# scoA (Succinyl-CoA:3-ketoacid coenzyme A transferase subunit A) in Helicobacter pylori [Q9ZLE3]

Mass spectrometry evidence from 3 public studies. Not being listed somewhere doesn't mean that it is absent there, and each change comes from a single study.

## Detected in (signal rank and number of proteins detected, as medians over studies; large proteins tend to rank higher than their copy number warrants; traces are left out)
cultured cells: no. 150 of 1100 (3 studies, 48 to 280)

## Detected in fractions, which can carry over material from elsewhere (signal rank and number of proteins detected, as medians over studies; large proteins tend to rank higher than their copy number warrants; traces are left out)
cultured cells, shaving supernatant: no. 60 of 800 (1 study)

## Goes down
shaving supernatant of live Helicobacter pylori strain J99 cells | trypsin shaving vs no trypsin, 10 min, unfixed cells | 1.7× (n=4)
shaving supernatant of live Helicobacter pylori strain J99 cells | trypsin shaving vs no trypsin, 20 min, unfixed cells | 1.5× (n=4)
shaving supernatant of live Helicobacter pylori strain J99 cells | trypsin shaving vs no trypsin, 30 min, unfixed cells | 1.8× (n=4)